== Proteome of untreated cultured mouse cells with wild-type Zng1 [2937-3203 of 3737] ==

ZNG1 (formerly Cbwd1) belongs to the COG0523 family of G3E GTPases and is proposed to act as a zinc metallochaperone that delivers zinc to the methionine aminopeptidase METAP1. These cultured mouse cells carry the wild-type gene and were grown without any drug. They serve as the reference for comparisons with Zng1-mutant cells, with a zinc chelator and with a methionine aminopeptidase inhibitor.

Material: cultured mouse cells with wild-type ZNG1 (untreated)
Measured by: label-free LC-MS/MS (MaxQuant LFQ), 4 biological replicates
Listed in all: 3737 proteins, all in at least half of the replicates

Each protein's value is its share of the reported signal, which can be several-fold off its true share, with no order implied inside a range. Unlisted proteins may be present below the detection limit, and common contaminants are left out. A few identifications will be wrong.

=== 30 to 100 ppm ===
Lysophosphatidylserine lipase ABHD12 (Abhd12)
2-aminoethanethiol dioxygenase (Ado)
RAC-alpha serine/threonine-protein kinase (Akt1)
Angiomotin (Amot)
Rho GTPase-activating protein 17 (Arhgap17)
Rho guanine nucleotide exchange factor 7 (Arhgef7)
ADP-ribosylation factor-like protein 6 (Arl6)
Activating signal cointegrator 1 complex subunit 3 (Ascc3)
Aurora kinase B (Aurkb)
Breast cancer anti-estrogen resistance protein 1 (Bcar1)
Protein bicaudal D homolog 2 (Bicd2)
Caspase-6 (Casp6)
Coiled-coil domain-containing protein 25 (Ccdc25)
Cell division cycle protein 23 homolog (Cdc23)
Cyclin-dependent kinase 9 (Cdk9)
CDKN2A-interacting protein (Cdkn2aip)
2',3'-cyclic-nucleotide 3'-phosphodiesterase (Cnp)
Copine-2 (Cpne2)
ATP-dependent RNA helicase DDX51 (Ddx51)
Zinc finger protein ubi-d4 (Dpf2)
Dr1-associated corepressor (Drap1)
Desmoglein-2 (Dsg2)
Endothelin-converting enzyme 1 (Ece1)
Protein ECT2 (Ect2)
EARP and GARP complex-interacting protein 1 (Eipr1)
Band 4.1-like protein 1 (Epb41l1)
Epithelial splicing regulatory protein 2 (Esrp2)
FYVE, RhoGEF and PH domain-containing protein 3 (Fgd3)
UDP-glucose 4-epimerase (Gale)
Glycogen [starch] synthase, muscle (Gys1)
3-hydroxyisobutyrate dehydrogenase, mitochondrial (Hibadh)
Hyaluronan mediated motility receptor (Hmmr)
Protein Hook homolog 1 (Hook1)
Gamma-interferon-inducible lysosomal thiol reductase (Ifi30)
Interferon-induced 35 kDa protein homolog (Ifi35)
Inositol polyphosphate 1-phosphatase (Inpp1)
Integrator complex subunit 1 (Ints1)
Isochorismatase domain-containing protein 1 (Isoc1)
Transcription factor JunD (Jund)
E3 ubiquitin-protein ligase KCMF1 (Kcmf1)
Kinesin light chain 2 (Klc2)
Kelch-like protein 22 (Klhl22)
Lysine-rich nucleolar protein 1 (Knop1)
Large subunit GTPase 1 homolog (Lsg1)
Mitogen-activated protein kinase kinase kinase kinase 4 (Map4k4)
Malignant T-cell-amplified sequence 1 (Mcts1)
7SK snRNA methylphosphate capping enzyme (Mepce)
Melanoma inhibitory activity protein 2 (Mia2)
Migration and invasion enhancer 1 (Mien1)
Muskelin (Mkln1)
U3 small nucleolar ribonucleoprotein protein MPP10 (Mphosph10)
Mannose-6-phosphate isomerase (Mpi)
Large ribosomal subunit protein bL17m (Mrpl17)
Small ribosomal subunit protein uS15m (Mrps15)
Small ribosomal subunit protein mS25 (Mrps25)
Microtubule cross-linking factor 1 (Mtcl1)
N-alpha-acetyltransferase 35, NatC auxiliary subunit (Naa35)
Nucleolus and neural progenitor protein (Nepro)
Prolyl 4-hydroxylase subunit alpha-1 (P4ha1)
Proprotein convertase subtilisin/kexin type 9 (Pcsk9)
ATP-dependent 6-phosphofructokinase, muscle type (Pfkm)
GPI-anchor transamidase (Pigk)
GPI-anchor transamidase component PIGU (Pigu)
DNA-directed RNA polymerase I subunit RPA34 (Polr1g)
DNA-directed RNA polymerase II subunit RPB9 (Polr2i)
Protein regulator of cytokinesis 1 (Prc1)
Guanine nucleotide-exchange factor SEC12 (Preb)
Protein PRRC2B (Prrc2b)
Prostaglandin G/H synthase 1 (Ptgs1)
Focal adhesion kinase 1 (Ptk2)
Probable RNA-binding protein 19 (Rbm19)
SAP30-binding protein (Sap30bp)
Lysosome membrane protein 2 (Scarb2)
Stromal cell-derived factor 2-like protein 1 (Sdf2l1)
Solute carrier family 4 (anion exchanger), member 1, adaptor protein (Slc4a1ap)
Y+L amino acid transporter 2 (Slc7a6)
Sorting nexin-16 (Snx16)
Sterol O-acyltransferase 1 (Soat1)
Sperm-associated antigen 5 (Spag5)
Tubulin-specific chaperone E (Tbce)
Triple functional domain protein (Trio)
tRNA (guanine(37)-N(1))-methyltransferase (Trmt5)
Ubiquitin-protein ligase E3C (Ube3c)
E3 ubiquitin-protein ligase UBR2 (Ubr2)
Ubiquinol-cytochrome c reductase complex assembly factor 2 (Uqcc2)
Actin-binding protein WASF2 (Wasf2)
Zinc finger C3HC-type protein 1 (Zc3hc1)

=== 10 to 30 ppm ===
Acyl-coenzyme A thioesterase 1 (Acot1)
Mitochondrial inner membrane m-AAA protease component AFG3L1 (Afg3l1)
1-acyl-sn-glycerol-3-phosphate acyltransferase gamma (Agpat3)
E3 ubiquitin-protein ligase AMFR (Amfr)
Anaphase-promoting complex subunit 4 (Anapc4)
Serine/threonine-protein phosphatase 6 regulatory ankyrin repeat subunit B (Ankrd44)
AP-1 complex subunit sigma-1A (Ap1s1)
Methylthioribulose-1-phosphate dehydratase (Apip)
MICOS complex subunit Mic27 (Apool)
Aquaporin-1 (Aqp1)
Serine/threonine-protein kinase A-Raf (Araf)
PRA1 family protein 3 (Arl6ip5)
Armadillo repeat-containing protein 1 (Armc1)
Aspartyl/asparaginyl beta-hydroxylase (Asph)
Autophagy protein 5 (Atg5)
Cell death regulator Aven (Aven)
2-oxoisovalerate dehydrogenase subunit alpha, mitochondrial (Bckdha)
Bromodomain-containing protein 2 (Brd2)
Calpain-5 (Capn5)
Peripheral plasma membrane protein CASK (Cask)
Caveolin-1 (Cav1)
3-oxoacyl-[acyl-carrier-protein] reductase (Cbr4)
Coiled-coil and C2 domain-containing protein 1A (Cc2d1a)
Coiled-coil domain-containing protein 93 (Ccdc93)
Leukocyte surface antigen CD47 (Cd47)
Cell division cycle protein 16 homolog (Cdc16)
Charged multivesicular body protein 3 (Chmp3)
Cold-inducible RNA-binding protein (Cirbp)
CLIP-associating protein 2 (Clasp2)
CCR4-NOT transcription complex subunit 10 (Cnot10)
COMM domain-containing protein 1 (Commd1)
COMM domain-containing protein 5 (Commd5)
RNA polymerase II subunit A C-terminal domain phosphatase (Ctdp1)
Cytoplasmic tRNA 2-thiolation protein 2 (Ctu2)
CWF19-like protein 1 (Cwf19l1)
DDB1- and CUL4-associated factor 8 (Dcaf8)
Dynactin subunit 6 (Dctn6)
Pre-mRNA-splicing factor ATP-dependent RNA helicase DHX16 (Dhx16)
DnaJ homolog subfamily C member 10 (Dnajc10)
DnaJ homolog subfamily C member 21 (Dnajc21)
Dedicator of cytokinesis protein 11 (Dock11)
Segment polarity protein dishevelled homolog DVL-2 (Dvl2)
Enoyl-CoA delta isomerase 2 (Eci2)
Engulfment and cell motility protein 2 (Elmo2)
Elongator complex protein 5 (Elp5)
Echinoderm microtubule-associated protein-like 4 (Eml4)
Histone acetyltransferase p300 (Ep300)
Protein 4.1 (Epb41)
Epidermal growth factor receptor substrate 15 (Eps15)
ELKS/Rab6-interacting/CAST family member 1 (Erc1)
Exocyst complex component 3 (Exoc3)
Histone-lysine N-methyltransferase EZH2 (Ezh2)
Tissue factor (F3)
Protein FAM136A (Fam136a)
Formin-binding protein 4 (Fnbp4)
FRY like transcription coactivator (Fryl)
GA-binding protein alpha chain (Gabpa)
Lysophospholipase D GDPD1 (Gdpd1)
ARF GTPase-activating protein GIT1 (Git1)
Guanine nucleotide-binding protein subunit alpha-13 (Gna13)
Golgi-associated PDZ and coiled-coil motif-containing protein (Gopc)
G-protein coupled receptor family C group 5 member C (Gprc5c)
Progranulin (Grn)
HAUS augmin-like complex subunit 5 (Haus5)
HAUS augmin-like complex, subunit 6 (Haus6)
5'-deoxynucleotidase HDDC2 (Hddc2)
3-hydroxyisobutyryl-CoA hydrolase, mitochondrial (Hibch)
Protein Hook homolog 2 (Hook2)
Serine protease HTRA2, mitochondrial (Htra2)
Integrator complex subunit 12 (Ints12)
Integrin alpha-V (Itgav)
Keratinocyte-associated transmembrane protein 2 (Kct2)
Kinesin-like protein (Kif13b)
Kinesin-like protein KIF22 (Kif22)
Kelch domain-containing protein 4 (Klhdc4)
Protein KTI12 homolog (Kti12)
L-2-hydroxyglutarate dehydrogenase, mitochondrial (L2hgdh)
EKC/KEOPS complex subunit Lage3 (Lage3)
Laminin subunit alpha-5 (Lama5)
Ragulator complex protein LAMTOR5 (Lamtor5)
Low density lipoprotein receptor adapter protein 1 (Ldlrap1)
Lethal(2) giant larvae protein homolog 1 (Llgl1)
Leucyl-cystinyl aminopeptidase (Lnpep)
Endoplasmic reticulum junction formation protein lunapark (Lnpk)
Leucine-rich repeat-containing protein 1 (Lrrc1)
E3 ubiquitin-protein transferase MAEA (Maea)
Mitogen-activated protein kinase 8 (Mapk8)
MAP kinase-activated protein kinase 2 (Mapkapk2)
Methylcrotonoyl-CoA carboxylase subunit alpha, mitochondrial (Mccc1)
Induced myeloid leukemia cell differentiation protein Mcl-1 homolog (Mcl1)
Mediator of DNA damage checkpoint protein 1 (Mdc1)
Mediator of RNA polymerase II transcription subunit 15 (Med15)
Mediator of RNA polymerase II transcription subunit 6 (Med6)
Maternal embryonic leucine zipper kinase (Melk)
MICAL-like protein 2 (Micall2)
Mitochondrial intermediate peptidase (Mipep)
Large ribosomal subunit protein bL20m (Mrpl20)
Large ribosomal subunit protein uL29m (Mrpl47)
Large ribosomal subunit protein mL48 (Mrpl48)
Large ribosomal subunit protein mL62 (Mrpl58)
Small ribosomal subunit protein uS2m (Mrps2)
Metastasis-associated protein MTA1 (Mta1)
Serine/threonine-protein kinase mTOR (Mtor)
Condensin-2 complex subunit D3 (Ncapd3)
Nuclear cap-binding protein subunit 3 (Ncbp3)
SH2/SH3 adapter protein Nck1 (Nck1)
Adaptin ear-binding coat-associated protein 1 (Necap1)
Nucleolar protein 11 (Nol11)
Tudor-interacting repair regulator protein (Nudt16l1)
Bis(5'-nucleosyl)-tetraphosphatase [asymmetrical] (Nudt2)
Pantothenate kinase 3 (Pank3)
InaD-like protein (Patj)
Peroxisomal biogenesis factor 19 (Pex19)
Phosphatase and actin regulator 4 (Phactr4)
Phosphatidylinositol 4-phosphate 5-kinase type-1 alpha (Pip5k1a)
Phosphatidylserine decarboxylase proenzyme, mitochondrial (Pisd)
5'-3' exonuclease PLD3 (Pld3)
Phospholipid scramblase 3 (Plscr3)
Peptidyl-prolyl cis-trans isomerase F, mitochondrial (Ppif)
RING-type E3 ubiquitin-protein ligase PPIL2 (Ppil2)
Lysosomal thioesterase PPT2 (Ppt2)
Papillary Renal Cell carcinoma (Translocation-associated) (Prcc)
Protein kinase C delta type (Prkcd)
Proline dehydrogenase 1, mitochondrial (Prodh)
Prostaglandin reductase 2 (Ptgr2)
Tyrosine-protein phosphatase non-receptor type 6 (Ptpn6)
tRNA pseudouridine synthase Pus10 (Pus10)
Uncharacterized protein FLJ45252 homolog (Q6PIU9)
Ras-related protein Rab-22A (Rab22a)
Rab3 GTPase-activating protein non-catalytic subunit (Rab3gap2)
Telomere-associated protein RIF1 (Rif1)
Ras and Rab interactor 1 (Rin1)
Ribonuclease P protein subunit p38 (Rpp38)
Ribosomal RNA-processing protein 8 (Rrp8)
RNA polymerase-associated protein RTF1 homolog (Rtf1)
Sacsin (Sacs)
Secretory carrier-associated membrane protein 1 (Scamp1)
Protein transport protein Sec16A (Sec16a)
SEC24 homolog D, COPII coat complex component (Sec24d)
Protein sel-1 homolog 1 (Sel1l)
Serpin B5 (Serpinb5)
Zinc transporter 7 (Slc30a7)
Mothers against decapentaplegic homolog 1 (Smad1)
Mothers against decapentaplegic homolog 3 (Smad3)
SWI/SNF-related matrix-associated actin-dependent regulator of chromatin subfamily A containing DEAD/H box 1 (Smarcad1)
Structural maintenance of chromosomes protein 6 (Smc6)
Nonsense-mediated mRNA decay factor SMG8 (Smg8)
Nonsense-mediated mRNA decay factor SMG9 (Smg9)
Sorting nexin-17 (Snx17)
Sorting nexin-18 (Snx18)
STE20/SPS1-related proline-alanine-rich protein kinase (Stk39)
Syntaxin-5 (Stx5)
Inactive C-alpha-formylglycine-generating enzyme 2 (Sumf2)
Tubulin-specific chaperone cofactor E-like protein (Tbcel)
Tyrosyl-DNA phosphodiesterase 2 (Tdp2)
Transmembrane emp24 domain-containing protein 1 (Tmed1)
Transmembrane protein 209 (Tmem209)
Transmembrane protease serine 4 (Tmprss4)
Trafficking protein particle complex 8 (Trappc8)
Gamma-tubulin complex component 2 (Tubgcp2)
Gamma-tubulin complex component 3 (Tubgcp3)
Ubiquitin-conjugating enzyme E2 J1 (Ube2j1)
E3 ubiquitin-protein ligase UBR5 (Ubr5)
URB2 ribosome biogenesis 2 homolog (S. cerevisiae) (Urb2)
Ubiquitin carboxyl-terminal hydrolase 24 (Usp24)
rRNA-processing protein UTP23 homolog (Utp23)
U3 small nucleolar RNA-associated protein 6 homolog (Utp6)
Vesicle-associated membrane protein 7 (Vamp7)
Vacuolar protein sorting-associated protein 26C (Vps26c)
WASH complex subunit 1 (Washc1)
WASH complex subunit 5 (Washc5)
WD repeat-containing protein 11 (Wdr11)
pre-mRNA 3' end processing protein WDR33 (Wdr33)
Integrator complex assembly factor WDR73 (Wdr73)
Protein wntless homolog (Wls)
5'-3' exoribonuclease 1 (Xrn1)
YLP motif-containing protein 1 (Ylpm1)
Zinc finger protein 281 (Znf281)
Zinc finger protein 830 (Znf830)
NFX1-type zinc finger-containing protein 1 (Znfx1)